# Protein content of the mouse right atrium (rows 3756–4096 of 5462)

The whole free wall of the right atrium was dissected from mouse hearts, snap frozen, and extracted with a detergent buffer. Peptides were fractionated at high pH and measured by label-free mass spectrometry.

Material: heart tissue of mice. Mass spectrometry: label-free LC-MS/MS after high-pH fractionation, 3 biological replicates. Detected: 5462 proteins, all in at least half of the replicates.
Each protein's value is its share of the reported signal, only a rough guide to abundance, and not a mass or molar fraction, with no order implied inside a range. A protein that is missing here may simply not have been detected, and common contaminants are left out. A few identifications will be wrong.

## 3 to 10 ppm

| Gene | Name |
| --- | --- |
| Acox3 | Peroxisomal acyl-coenzyme A oxidase 3 |
| Acsl4 | Long-chain-fatty-acid--CoA ligase 4 |
| Adam17 | Disintegrin and metalloproteinase domain-containing protein 17 |
| Adam9 | a disintegrin and metallopeptidase domain 9 (meltrin gamma) |
| Adamtsl4 | ADAMTS-like protein 4 |
| Adgrf5 | Adhesion G protein-coupled receptor F5 |
| Adpgk | ADP-dependent glucokinase |
| Ago1 | Protein argonaute-1 |
| Ago3 | Protein argonaute-3 |
| Ahsa2 | Activator of 90 kDa heat shock protein ATPase homolog 2 |
| Alg5 | Dolichyl-phosphate beta-glucosyltransferase |
| Alkbh3 | alkB, alkylation repair homolog 3 (E. coli) |
| Amfr | E3 ubiquitin-protein ligase AMFR |
| Amy2a5 | Pancreatic alpha-amylase 2a5 |
| Anxa8 | Annexin A8 |
| Arap1 | Arf-GAP with Rho-GAP domain, ANK repeat and PH domain-containing protein 1 |
| Arhgap29 | Rho GTPase-activating protein 29 |
| Arhgap35 | Rho GTPase-activating protein 35 |
| Arhgef17 | Rho guanine nucleotide exchange factor 17 |
| Arid1a | AT rich interactive domain 1A (SWI-like) |
| Armh3 | Armadillo-like helical domain-containing protein 3 |
| Arvcf | armadillo repeat gene deleted in velo-cardio-facial syndrome |
| Asap2 | ArfGAP with SH3 domain, ankyrin repeat and PH domain 2 |
| Atp6v0a2 | V-type proton ATPase 116 kDa subunit a 2 |
| Bax | Apoptosis regulator BAX |
| Bcas3 | breast carcinoma amplified sequence 3 |
| Bccip | BRCA2 and CDKN1A-interacting protein |
| Bid | BH3-interacting domain death agonist |
| Bin1 | Myc box-dependent-interacting protein 1 |
| Bnip3 | BCL2/adenovirus E1B 19 kDa protein-interacting protein 3 |
| Bud31 | Protein BUD31 homolog |
| C1ra/C1rb | Complement C1r-A subcomponent |
| Camlg | Guided entry of tail-anchored proteins factor CAMLG |
| Carnmt1 | Carnosine N-methyltransferase |
| Casp8 | Caspase-8 |
| Cbx1 | Chromobox protein homolog 1 |
| Cbx5 | Chromobox protein homolog 5 |
| Ccdc124 | Coiled-coil domain-containing protein 124 |
| Ccz1 | Vacuolar fusion protein CCZ1 homolog |
| Cd38 | ADP-ribosyl cyclase/cyclic ADP-ribose hydrolase 1 |
| Cdc42ep1 | CDC42 effector protein (Rho GTPase binding) 1 |
| Cdk4 | Cyclin-dependent kinase 4 |
| Cdk6 | Cyclin-dependent kinase 6 |
| Cdkn2aip | CDKN2A interacting protein |
| Ces1b | carboxylesterase 1B |
| Cfdp1 | Craniofacial development protein 1 |
| Cgnl1 | Cingulin-like protein 1 |
| Chchd5 | Coiled-coil-helix-coiled-coil-helix domain-containing protein 5 |
| Chid1 | chitinase domain containing 1 |
| Chil3 | Chitinase-like protein 3 |
| Ciao1 | Probable cytosolic iron-sulfur protein assembly protein CIAO1 |
| Clic3 | Chloride intracellular channel protein 3 |
| Clip2 | CAP-Gly domain-containing linker protein 2 |
| Cnn1 | Calponin-1 |
| Cnrip1 | CB1 cannabinoid receptor-interacting protein 1 |
| Cntfr | Ciliary neurotrophic factor receptor subunit alpha |
| Colec12 | collectin sub-family member 12 |
| Commd10 | COMM domain-containing protein 10 |
| Commd5 | COMM domain containing 5 |
| Commd6 | COMM domain-containing protein 6 |
| Commd7 | COMM domain-containing protein 7 |
| Commd8 | COMM domain-containing protein 8 |
| Comtd1 | Catechol O-methyltransferase domain-containing protein 1 |
| Coq4 | Ubiquinone biosynthesis protein COQ4 homolog, mitochondrial |
| Cpeb3 | cytoplasmic polyadenylation element binding protein 3 |
| Creb1 | Cyclic AMP-responsive element-binding protein 1 |
| Creld2 | Protein disulfide isomerase Creld2 |
| Crtap | Cartilage-associated protein |
| Crybg3 | beta-gamma crystallin domain containing 3 |
| Ctla2a | Protein CTLA-2-alpha |
| Ctsc | Dipeptidyl peptidase 1 |
| Ctsf | Cathepsin F |
| Ctsl | Procathepsin L |
| Cwc15 | Spliceosome-associated protein CWC15 homolog |
| Cyld | cylindromatosis (turban tumor syndrome) |
| Ddo | D-aspartate oxidase |
| Ddrgk1 | DDRGK domain-containing protein 1 |
| Ddx39a | ATP-dependent RNA helicase DDX39A |
| Dera | Deoxyribose-phosphate aldolase |
| Dffa | DNA fragmentation factor subunit alpha |
| Dhx36 | ATP-dependent DNA/RNA helicase DHX36 |
| Dlgap4 | Disks large-associated protein 4 |
| Dnajb12 | DnaJ homolog subfamily B member 12 |
| Dnajb5 | DnaJ homolog subfamily B member 5 |
| Dnm1 | Dynamin-1 |
| Dnmt1 | DNA (cytosine-5)-methyltransferase 1 |
| Dpysl4 | dihydropyrimidinase-like 4 |
| Dtx3l | E3 ubiquitin-protein ligase DTX3L |
| Eef1akmt1 | N-6 adenine-specific DNA methyltransferase 2 (putative) |
| Elp3 | Elongator complex protein 3 |
| Enpp3 | Ectonucleotide pyrophosphatase/phosphodiesterase family member 3 |
| Eogt | EGF domain-specific O-linked N-acetylglucosamine transferase |
| Ephb4 | Eph receptor B4 |
| Exog | endo/exonuclease (5-3), endonuclease G-like |
| Fam185a | Protein FAM185A |
| Fastkd2 | FAST kinase domain-containing protein 2, mitochondrial |
| Fcsk | L-fucose kinase |
| Fer | Tyrosine-protein kinase Fer |
| Fkbp11 | Peptidyl-prolyl cis-trans isomerase FKBP11 |
| Fmc1 | Protein FMC1 homolog |
| Fndc3b | fibronectin type III domain containing 3B |
| Fryl | furry homolog-like (Drosophila) |
| Fuom | Fucose mutarotase |
| Fyn | Tyrosine-protein kinase Fyn |
| Gabarapl2 | Gamma-aminobutyric acid receptor-associated protein-like 2 |
| Gas1 | Growth arrest-specific protein 1 |
| Gbp3 | Guanylate-binding protein 3 |
| Gcsh | Glycine cleavage system H protein, mitochondrial |
| Get4 | Golgi to ER traffic protein 4 homolog |
| Ggcx | Vitamin K-dependent gamma-carboxylase |
| Gm2a | Ganglioside GM2 activator |
| Gna12 | Guanine nucleotide-binding protein subunit alpha-12 |
| Gnb4 | Guanine nucleotide-binding protein subunit beta-4 |
| Gne | glucosamine (UDP-N-acetyl)-2-epimerase/N-acetylmannosamine kinase |
| Gnpda2 | Glucosamine-6-phosphate deaminase 2 |
| Golga1 | Golgin subfamily A member 1 |
| Golph3 | Golgi phosphoprotein 3 |
| Gorasp1 | Golgi reassembly-stacking protein 1 |
| Gosr1 | Golgi SNAP receptor complex member 1 |
| Gpx8 | Probable glutathione peroxidase 8 |
| Grk2 | adrenergic receptor kinase, beta 1 |
| Gsdmd | Gasdermin-D |
| Gtf3c5 | General transcription factor 3C polypeptide 5 |
| Gusb | Beta-glucuronidase |
| Hacl1 | 2-hydroxyacyl-CoA lyase 1 |
| Hdgfl2 | Hepatoma-derived growth factor-related protein 2 |
| Hexa | Beta-hexosaminidase subunit alpha |
| Higd2a | HIG1 domain family member 2A |
| Hmgcs2 | Hydroxymethylglutaryl-CoA synthase, mitochondrial |
| Hpgd | 15-hydroxyprostaglandin dehydrogenase [NAD(+)] |
| Hsd11b1 | 11-beta-hydroxysteroid dehydrogenase 1 |
| Hsd17b7 | 3-keto-steroid reductase/17-beta-hydroxysteroid dehydrogenase 7 |
| Htra1 | Serine protease HTRA1 |
| Ifi35 | Interferon-induced 35 kDa protein homolog |
| Ifit3 | Interferon-induced protein with tetratricopeptide repeats 3 |
| Igsf3 | Immunoglobulin superfamily member 3 |
| Inf2 | inverted formin, FH2 and WH2 domain containing |
| Inpp4a | inositol polyphosphate-4-phosphatase, type I |
| Inpp5d | Phosphatidylinositol 3,4,5-trisphosphate 5-phosphatase 1 |
| Ints7 | integrator complex subunit 7 |
| Itga2 | Integrin alpha-2 |
| Jam3 | Junctional adhesion molecule C |
| Jph1 | Junctophilin-1 |
| Khk | ketohexokinase |
| Kifbp | KIF-binding protein |
| Klhl40 | kelch-like 40 |
| L1cam | L1 cell adhesion molecule |
| Lancl3 | LanC-like protein 3 |
| Lgals9 | Galectin-9 |
| Lipt1 | Lipoyl amidotransferase LIPT1, mitochondrial |
| Lrrc1 | leucine rich repeat containing 1 |
| Lsm14a | Protein LSM14 homolog A |
| Ltbp3 | Latent-transforming growth factor beta-binding protein 3 |
| Ltf | Lactotransferrin |
| Luzp1 | Leucine zipper protein 1 |
| Man1a1 | Mannosyl-oligosaccharide 1,2-alpha-mannosidase IA |
| Map1a | microtubule-associated protein 1 A |
| Map2k6 | Dual specificity mitogen-activated protein kinase kinase 6 |
| Mast2 | microtubule associated serine/threonine kinase 2 |
| Mcfd2 | Multiple coagulation factor deficiency protein 2 homolog |
| Mcl1 | Induced myeloid leukemia cell differentiation protein Mcl-1 homolog |
| Mcrip2 | MAPK regulated corepressor interacting protein 2 |
| Mgam | maltase-glucoamylase |
| Mief1 | Mitochondrial dynamics protein MID51 |
| Mief2 | Mitochondrial dynamics protein MID49 |
| Mkl2 | MKL/myocardin-like 2 |
| Mmgt1 | ER membrane protein complex subunit 5 |
| Mocs1 | Molybdenum cofactor biosynthesis protein 1 |
| Mpdz | Multiple PDZ domain protein |
| Mpp7 | membrane protein, palmitoylated 7 (MAGUK p55 subfamily member 7) |
| Mrpl32 | mitochondrial ribosomal protein L32 |
| Mtnd5 | NADH-ubiquinone oxidoreductase chain 5 |
| Mtrfr | Mitochondrial translation release factor in rescue |
| Mustn1 | Musculoskeletal embryonic nuclear protein 1 |
| Mxra7 | Matrix-remodeling-associated protein 7 |
| Myh7 | Myosin-7 |
| Myo1b | myosin IB |
| Ncoa5 | Nuclear receptor coactivator 5 |
| Necap2 | Adaptin ear-binding coat-associated protein 2 |
| Nelfb | Negative elongation factor B |
| Nfic | Nuclear factor 1 C-type |
| Nfix | nuclear factor I/X |
| Nop56 | Nucleolar protein 56 |
| Nop58 | Nucleolar protein 58 |
| Npc1 | NPC intracellular cholesterol transporter 1 |
| Npl | N-acetylneuraminate lyase |
| Nubp2 | Cytosolic Fe-S cluster assembly factor NUBP2 |
| Nudt13 | NAD(P)H pyrophosphatase NUDT13, mitochondrial |
| Nudt16 | U8 snoRNA-decapping enzyme |
| Nudt5 | ADP-sugar pyrophosphatase |
| Nudt6 | nudix (nucleoside diphosphate linked moiety X)-type motif 6 |
| Nup58 | Nucleoporin p58/p45 |
| Nup88 | Nuclear pore complex protein Nup88 |
| Osbp2 | Oxysterol-binding protein 2 |
| Osgepl1 | tRNA N6-adenosine threonylcarbamoyltransferase, mitochondrial |
| Otud7b | OTU domain-containing protein 7B |
| Pck1 | Phosphoenolpyruvate carboxykinase, cytosolic [GTP] |
| Pcmtd1 | Protein-L-isoaspartate O-methyltransferase domain-containing protein 1 |
| Pcnt | pericentrin (kendrin) |
| Pcsk6 | proprotein convertase subtilisin/kexin type 6 |
| Pdlim7 | PDZ and LIM domain protein 7 |
| Pdp2 | [Pyruvate dehydrogenase [acetyl-transferring]]-phosphatase 2, mitochondrial |
| Pdpk1 | 3-phosphoinositide-dependent protein kinase 1 |
| Pdzd8 | PDZ domain-containing protein 8 |
| Pex11b | Peroxisomal membrane protein 11B |
| Pex39 | Peroxisomal biogenesis factor 39 |
| Pex5 | Peroxisomal targeting signal 1 receptor |
| Pgm2l1 | Glucose 1,6-bisphosphate synthase |
| Pigk | phosphatidylinositol glycan anchor biosynthesis, class K |
| Pip4k2a | Phosphatidylinositol 5-phosphate 4-kinase type-2 alpha |
| Pkp4 | Plakophilin-4 |
| Plekha5 | pleckstrin homology domain containing, family A member 5 |
| Plekhf1 | Pleckstrin homology domain-containing family F member 1 |
| Pml | Protein PML |
| Poglut1 | Protein O-glucosyltransferase 1 |
| Polr2d | DNA-directed RNA polymerase II subunit RPB4 |
| Polr2e | DNA-directed RNA polymerases I, II, and III subunit RPABC1 |
| Polr2h | DNA-directed RNA polymerases I, II, and III subunit RPABC3 |
| Ppfia1 | protein tyrosine phosphatase, receptor type, f polypeptide (PTPRF), interacting protein (liprin), alpha 1 |
| Ppfibp2 | Liprin-beta-2 |
| Ppp1r14b | Protein phosphatase 1 regulatory subunit 14B |
| Ppp2r5c | Serine/threonine-protein phosphatase 2A 56 kDa regulatory subunit gamma isoform |
| Ppp3cb | Serine/threonine-protein phosphatase 2B catalytic subunit beta isoform |
| Ppp4r3a | SMEK homolog 1, suppressor of mek1 (Dictyostelium) |
| Pqbp1 | Polyglutamine-binding protein 1 |
| Prcp | Lysosomal Pro-X carboxypeptidase |
| Proz | Vitamin K-dependent protein Z |
| Prpf4 | U4/U6 small nuclear ribonucleoprotein Prp4 |
| Psat1 | Phosphoserine aminotransferase |
| Psmb9 | proteasome (prosome, macropain) subunit, beta type 9 (large multifunctional peptidase 2) |
| Psme4 | Proteasome activator complex subunit 4 |
| Psph | Phosphoserine phosphatase |
| Pter | N-acetyltaurine hydrolase |
| Ptk7 | Inactive tyrosine-protein kinase 7 |
| Ptp4a2 | Protein tyrosine phosphatase type IVA 2 |
| Ptpn6 | Tyrosine-protein phosphatase non-receptor type 6 |
| Ptpra | Receptor-type tyrosine-protein phosphatase alpha |
| Ptrhd1 | Putative peptidyl-tRNA hydrolase PTRHD1 |
| Rab24 | Ras-related protein Rab-24 |
| Rab3ip | Rab-3A-interacting protein |
| Rab4a | Ras-related protein Rab-4A |
| Rab4b | Ras-related protein Rab-4B |
| Rab8b | Ras-related protein Rab-8B |
| Rabggtb | Geranylgeranyl transferase type-2 subunit beta |
| Rad50 | RAD50 homolog (S. cerevisiae) |
| Ralgapa1 | Ral GTPase activating protein, alpha subunit 1 |
| Rbm10 | RNA-binding protein 10 |
| Rbm12 | RNA-binding protein 12 |
| Rbm15 | RNA-binding protein 15 |
| Rcc1 | Regulator of chromosome condensation |
| Rdh11 | Retinol dehydrogenase 11 |
| Ripor1 | Rho family-interacting cell polarization regulator 1 |
| Rnf181 | E3 ubiquitin-protein ligase RNF181 |
| Rpa2 | Replication protein A 32 kDa subunit |
| Rpa3 | Replication protein A 14 kDa subunit |
| Rpap3 | RNA polymerase II-associated protein 3 |
| Rptor | regulatory associated protein of MTOR, complex 1 |
| Rrm1 | Ribonucleoside-diphosphate reductase large subunit |
| Rsl1d1 | Ribosomal L1 domain-containing protein 1 |
| S100a16 | Protein S100-A16 |
| Samd4a | Protein Smaug homolog 1 |
| Sbf1 | Myotubularin-related protein 5 |
| Scpep1 | Retinoid-inducible serine carboxypeptidase |
| Sdhaf1 | Succinate dehydrogenase assembly factor 1, mitochondrial |
| Sdhd | Succinate dehydrogenase [ubiquinone] cytochrome b small subunit, mitochondrial |
| Sec24a | Protein transport protein Sec24A |
| Selenof | selenoprotein |
| Shmt1 | Serine hydroxymethyltransferase, cytosolic |
| Sike1 | Suppressor of IKBKE 1 |
| Sirt4 | NAD-dependent protein lipoamidase sirtuin-4, mitochondrial |
| Slc25a16 | Solute carrier family 25 member 16 |
| Slc25a23 | Mitochondrial adenyl nucleotide antiporter SLC25A23 |
| Slc25a40 | Mitochondrial glutathione transporter SLC25A40 |
| Slc25a51 | solute carrier family 25, member 51 |
| Slc2a1 | Solute carrier family 2, facilitated glucose transporter member 1 |
| Slc38a10 | Solute carrier family 38 member 10 |
| Slc39a7 | Zinc transporter SLC39A7 |
| Slc9a1 | Sodium/hydrogen exchanger 1 |
| Slco3a1 | Solute carrier organic anion transporter family member 3A1 |
| Smad2 | Mothers against decapentaplegic homolog 2 |
| Smap | Small acidic protein |
| Smap1 | Stromal membrane-associated protein 1 |
| Smap2 | Stromal membrane-associated protein 2 |
| Smarcd3 | SWI/SNF-related matrix-associated actin-dependent regulator of chromatin subfamily D member 3 |
| Smim26 | predicted gene 561 |
| Smpd1 | Sphingomyelin phosphodiesterase |
| Snap91 | synaptosomal-associated protein 91 |
| Snapin | SNARE-associated protein Snapin |
| Snx17 | Sorting nexin-17 |
| Son | Protein SON |
| Spag7 | Sperm-associated antigen 7 |
| Sparcl1 | SPARC-like protein 1 |
| Sphkap | SPHK1 interactor, AKAP domain containing |
| Strip2 | Striatin-interacting proteins 2 |
| Stx8 | Syntaxin-8 |
| Tax1bp1 | Tax1-binding protein 1 homolog |
| Tbc1d23 | TBC1 domain family member 23 |
| Tbc1d24 | TBC1 domain family member 24 |
| Tcaim | T cell activation inhibitor, mitochondrial |
| Tdrd3 | Tudor domain-containing protein 3 |
| Tfeb | transcription factor EB |
| Tgfb1 | Transforming growth factor beta-1 proprotein |
| Tgfbr3 | transforming growth factor, beta receptor III |
| Thy1 | Thy-1 membrane glycoprotein |
| Tmcc3 | Transmembrane and coiled-coil domain protein 3 |
| Tmed1 | Transmembrane emp24 domain-containing protein 1 |
| Tmem119 | Transmembrane protein 119 |
| Tmem163 | Transmembrane protein 163 |
| Tmsb15l | thymosin beta 15b like |
| Tor1aip2 | Torsin-1A-interacting protein 2 |
| Trappc10 | Trafficking protein particle complex subunit 10 |
| Trappc9 | Trafficking protein particle complex subunit 9 |
| Tsc2 | tuberous sclerosis 2 |
| Tsc22d3 | TSC22 domain family protein 3 |
| Tsr2 | TSR2 20S rRNA accumulation |
| Tssc1 | tumor suppressing subtransferable candidate 1 |
| Tstd3 | Thiosulfate sulfurtransferase/rhodanese-like domain-containing protein 3 |
| Tubb2a | Tubulin beta-2A chain |
| Tubb4a | Tubulin beta-4A chain |
| Txndc9 | Thioredoxin domain-containing protein 9 |
| Ube2f | NEDD8-conjugating enzyme UBE2F |
| Ube2h | Ubiquitin-conjugating enzyme E2 H |
| Ubxn8 | UBX domain protein 8 |
| Uprt | Uracil phosphoribosyltransferase homolog |
| Uqcc4 | Ubiquinol-cytochrome c reductase complex assembly factor 4 |
| Vat1l | Synaptic vesicle membrane protein VAT-1 homolog-like |
| Vipas39 | Spermatogenesis-defective protein 39 homolog |
| Vma22 | Vacuolar ATPase assembly protein VMA22 |
| Vps11 | Vacuolar protein sorting-associated protein 11 homolog |
| Vps18 | Vacuolar protein sorting-associated protein 18 homolog |
| Vps26c | Vacuolar protein sorting-associated protein 26C |
| Vps51 | vacuolar protein sorting 51 homolog (S. cerevisiae) |
| Vps53 | Vacuolar protein sorting-associated protein 53 homolog |
| Wdr11 | WD repeat domain 11 |
| Wdr82 | WD repeat-containing protein 82 |
| Wipf3 | WAS/WASL interacting protein family, member 3 |
| Yes1 | Tyrosine-protein kinase Yes |
| Ylpm1 | YLP motif containing 1 |
| Ythdf2 | YTH domain-containing family protein 2 |
| Zfp638 | zinc finger, matrin-like |
| Zfyve16 | Zinc finger FYVE domain-containing protein 16 |